## A0A0D9S0C0 – Ig-like domain-containing protein, Chlorocebus sabaeus

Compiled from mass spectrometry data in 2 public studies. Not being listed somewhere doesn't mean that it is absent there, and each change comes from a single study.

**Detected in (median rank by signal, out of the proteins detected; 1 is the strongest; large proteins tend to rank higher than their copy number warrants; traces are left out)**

- COS-7 cells  #620 of 7900 (1 study)
- Vero E6 cells  #2200 of 6100 (1 study)
- Vero E6 cells (Chlorocebus sabaeus with Severe acute respiratory syndrome coronavirus 2)  #2500 of 6100 (1 study)